## Protein content of grassland soil from the Park Grass Experiment, UK

Topsoil from 5–10 cm depth was collected beside an untreated control plot of the long-running Park Grass Experiment at Rothamsted, a permanent grassland. Proteins were extracted directly from the frozen soil and identified against a database built from metagenome sequencing of the same soil. The result is a community proteome (metaproteome): a mixture of proteins from the many bacteria and other organisms living in the soil, not from any single species.

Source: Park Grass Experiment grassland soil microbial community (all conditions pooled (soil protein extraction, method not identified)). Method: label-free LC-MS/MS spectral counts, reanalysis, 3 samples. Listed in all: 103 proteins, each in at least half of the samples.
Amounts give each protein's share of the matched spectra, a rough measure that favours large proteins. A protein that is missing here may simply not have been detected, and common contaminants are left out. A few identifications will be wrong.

rank	gene name	name	matched species	share (ppm)	detected in
1	P4H66_25635	S-layer homology domain-containing protein	Paenibacillus dokdonensis	55000	3/3
2	RSc3051	Bacterial extracellular solute-binding, family 1 abc transporter protein	Ralstonia nicotianae	30000	3/3
3	atpA	ATP synthase subunit alpha	Ralstonia nicotianae	27000	3/3
4	tuf	Elongation factor Tu	Paenibacillus dokdonensis	23000	3/3
5	DEE74_13895	Porin	Ralstonia pickettii	22000	3/3
6	groL	Chaperonin GroEL	Paenibacillus dokdonensis	22000	3/3
7	groEL	Chaperonin GroEL	Ralstonia nicotianae	21000	3/3
8	atpD	ATP synthase subunit beta	Rhodococcus erythropolis	19000	3/3
9	rpoB	DNA-directed RNA polymerase subunit beta	Paenibacillus dokdonensis	19000	3/3
10	GJQ57_10240	ABC transporter substrate-binding protein	Ralstonia pickettii	18000	3/3
11	rpoC	DNA-directed RNA polymerase subunit beta'	Ralstonia nicotianae	16000	3/3
12	tuf-1	Elongation factor Tu	Rhizobium etli	16000	3/3
13	pstS1	Phosphate-binding protein PstS	Ralstonia nicotianae	14000	3/3
14	GJQ57_19625	Porin	Ralstonia pickettii	14000	3/3
15	gap	Glyceraldehyde-3-phosphate dehydrogenase	Rhodococcus erythropolis	14000	3/3
16	eno	Enolase	Paenibacillus dokdonensis	12000	3/3
17	groEL-1	Chaperonin GroEL	Rhizobium etli	12000	3/3
18	atpA	ATP synthase subunit alpha	Paenibacillus dokdonensis	11000	2/3
19	metK	S-adenosylmethionine synthase	Paenibacillus dokdonensis	11000	3/3
20	atpD	ATP synthase subunit beta	Ralstonia nicotianae	11000	3/3
21	fusA	Elongation factor G	Paenibacillus dokdonensis	10000	3/3
22	gap	Glyceraldehyde-3-phosphate dehydrogenase	Rhizobium rhizogenes	10000	3/3
23	dhaK	Dihydroxyacetone kinase subunit DhaK	Paenibacillus dokdonensis	9700	3/3
24	eno	Enolase	Ralstonia nicotianae	9500	3/3
25	BS297_27080	Alpha/beta hydrolase family protein	Rhodococcus erythropolis	9300	3/3
26	RSc0279	Isovaleryl-CoA dehydrogenase, mitochondrial	Ralstonia nicotianae	9300	3/3
27	P4H66_17555	Phosphate ABC transporter substrate-binding protein	Paenibacillus dokdonensis	9300	3/3
28	rpsI	Small ribosomal subunit protein uS9	Paenibacillus dokdonensis	9300	3/3
29	tuf	Elongation factor Tu	Mycolicibacterium smegmatis	9000	3/3
30	DEE74_25685	ABC transporter substrate-binding protein	Ralstonia pickettii	9000	3/3
31	P4H66_20170	Extracellular solute-binding protein	Paenibacillus dokdonensis	8800	3/3
32	C0Q88_06425	OmpA-like domain-containing protein	Ralstonia pickettii	8600	3/3
33	rho	Transcription termination factor Rho	Rhizobium rhizogenes	8300	3/3
34	ilvC	Ketol-acid reductoisomerase (NADP(+))	Ralstonia pickettii	8100	2/3
35	cys-18	Adenosylhomocysteinase	Neurospora crassa	7800	3/3
36	sucC	Succinate--CoA ligase	Paenibacillus dokdonensis	7800	3/3
37	rpsH	Small ribosomal subunit protein uS8	Rhizobium rhizogenes	7800	3/3
38	ndk	Nucleoside diphosphate kinase	Ralstonia nicotianae	7800	3/3
39	lpdA	Dihydrolipoyl dehydrogenase	Ralstonia nicotianae	7600	3/3
40	dapD	2,3,4,5-tetrahydropyridine-2,6-dicarboxylate N-succinyltransferase	Ralstonia pickettii	7300	3/3
41	ilvC	Ketol-acid reductoisomerase (NADP(+))	Paenibacillus dokdonensis	7000	3/3
42	hupB2	Probable dna-binding protein hu-beta (Ns1) (Hu-1)	Ralstonia nicotianae	7000	3/3
43	atpD_1	ATP synthase subunit beta	Gimesia chilikensis	7000	3/3
44	phaA	Acetyl-CoA C-acetyltransferase	Ralstonia pickettii	6600	2/3
45	floA	Flotillin-like protein FloA	Paenibacillus dokdonensis	6600	2/3
46	gndA	6-phosphogluconate dehydrogenase, decarboxylating	Paenibacillus dokdonensis	6600	3/3
47	glnA1	Glutamine synthetase	Ralstonia nicotianae	6600	3/3
48	RSc0925	3-methylmercaptopropionyl-CoA dehydrogenase	Ralstonia nicotianae	6600	3/3
49	ssb	Single-stranded DNA-binding protein	Ralstonia nicotianae	6600	3/3
50	groL	Chaperonin GroEL	Rhodococcus erythropolis	6100	3/3
51	rpoC	DNA-directed RNA polymerase subunit beta'	Paenibacillus dokdonensis	6100	3/3
52	gpmI	2,3-bisphosphoglycerate-independent phosphoglycerate mutase	Paenibacillus dokdonensis	6100	3/3
53	cspD	Cold-shock protein CspD	Paenibacillus dokdonensis	6100	3/3
54	rpsJ	Small ribosomal subunit protein uS10	Mycolicibacterium smegmatis	6100	3/3
55	argF	Ornithine carbamoyltransferase	Paenibacillus dokdonensis	5800	3/3
56	rplE	Large ribosomal subunit protein uL5	Paenibacillus dokdonensis	5800	3/3
57	rplK	Large ribosomal subunit protein uL11	Paenibacillus dokdonensis	5800	3/3
58	rpsG	Small ribosomal subunit protein uS7	Paenibacillus dokdonensis	5800	3/3
59	cit-1	Citrate synthase, mitochondrial	Neurospora crassa	5800	3/3
60	hsp80	Heat shock protein 80	Neurospora crassa	5800	3/3
61	fusA	Elongation factor G 1	Ralstonia nicotianae	5800	3/3
62	mIHF	Integration host factor	Mycolicibacterium smegmatis	5800	3/3
63	P4H66_16515	Cold shock domain-containing protein	Paenibacillus dokdonensis	5800	3/3
64	C0Q88_19850	Alkene reductase	Ralstonia pickettii	5800	3/3
65	rpoA	DNA-directed RNA polymerase subunit alpha	Mycolicibacterium smegmatis	5800	3/3
66	pflB	Formate acetyltransferase	Paenibacillus dokdonensis	5800	3/3
67	NK6_6302	ABC transporter substrate-binding protein	Bradyrhizobium diazoefficiens	5800	3/3
68	P4H66_04535	Aldo/keto reductase	Paenibacillus dokdonensis	5800	3/3
69	ilvD	Dihydroxy-acid dehydratase	Paenibacillus dokdonensis	5400	2/3
70	gpd-1	Glyceraldehyde-3-phosphate dehydrogenase	Neurospora crassa	5400	2/3
71	aac	ADP,ATP carrier protein	Neurospora crassa	5400	2/3
72	glyA	Serine hydroxymethyltransferase	Paenibacillus dokdonensis	5400	2/3
73	mgrA	L-glyceraldehyde 3-phosphate reductase	Paenibacillus dokdonensis	5400	2/3
74	RSc0922	Lipoprotein	Ralstonia nicotianae	5400	2/3
75	ubi::crp-6	Ubiquitin-ribosomal protein eS31 fusion protein	Neurospora crassa	5100	2/3
76	GJQ57_07485	ATP-binding cassette domain-containing protein	Ralstonia pickettii	5100	2/3
77	sucD	Succinate--CoA ligase	Rhodococcus erythropolis	5100	2/3
78	gdhA	Glutamate dehydrogenase	Paenibacillus dokdonensis	4900	2/3
79	P4H66_20640	2,3-butanediol dehydrogenase	Paenibacillus dokdonensis	4900	2/3
80	ilvE	Branched-chain-amino-acid aminotransferase	Paenibacillus dokdonensis	4900	2/3
81	pal	Peptidoglycan-associated lipoprotein	Ralstonia pickettii	4600	3/3
82	paaH1	Probable 3-hydroxybutyryl-coa dehydrogenase oxidoreductase protein	Ralstonia nicotianae	4600	3/3
83	ppaC	Probable manganese-dependent inorganic pyrophosphatase	Paenibacillus dokdonensis	4600	3/3
84	hsps-1	Heat shock 70 kDa protein	Neurospora crassa	4600	3/3
85	rpsE	Small ribosomal subunit protein uS5	Paenibacillus dokdonensis	4600	3/3
86	rplL	Large ribosomal subunit protein bL12	Paenibacillus dokdonensis	4600	3/3
87	rpsB	Small ribosomal subunit protein uS2	Paenibacillus dokdonensis	4600	3/3
88	rplS	Large ribosomal subunit protein bL19	Rhizobium etli	4600	3/3
89	rplA	Large ribosomal subunit protein uL1	Paenibacillus dokdonensis	4300	2/3
90	rplV	Large ribosomal subunit protein uL22	Rhodococcus erythropolis	4300	2/3
91	P4H66_13935	NAD(P)/FAD-dependent oxidoreductase	Paenibacillus dokdonensis	4300	2/3
92	CEJ86_00095	Enoyl-[acyl-carrier-protein] reductase	Rhizobium meliloti	4200	2/3
93	rpsL	Small ribosomal subunit protein uS12	Paenibacillus dokdonensis	4200	2/3
94	eno	Enolase	Rhizobium rhizogenes	4200	2/3
95	rplJ	Large ribosomal subunit protein uL10	Rhodococcus erythropolis	4200	2/3
96	accC	Biotin carboxylase	Paenibacillus dokdonensis	4200	2/3
97	rps-14	Small ribosomal subunit protein uS11	Neurospora crassa	3900	2/3
98	leuD	3-isopropylmalate dehydratase small subunit	Paenibacillus dokdonensis	3900	2/3
99	C0Q88_02375	Multidrug transporter	Ralstonia pickettii	3900	2/3
100	mdh	Malate dehydrogenase	Rhizobium etli	3900	2/3
101	rplQ	Large ribosomal subunit protein bL17	Ralstonia pickettii	3900	2/3
102	ggt	Glutathione hydrolase proenzyme	Ralstonia pickettii	3900	2/3
103	P4H66_01835	Peroxiredoxin	Paenibacillus dokdonensis	3900	2/3

An S-layer protein tops the list, followed by broadly conserved, highly expressed proteins such as elongation factor Tu, the chaperonin GroEL and ATP synthase subunits, together with outer-membrane porins and periplasmic ABC-transporter substrate-binding proteins. The phosphate-binding protein PstS also ranks high, in line with nutrient scavenging and cell-surface proteins that survive well in soil. Species names reflect the closest reference sequence, not confirmed organisms, so one protein often appears several times under different taxa. Values are each protein's share of the total spectral counts, not absolute amounts.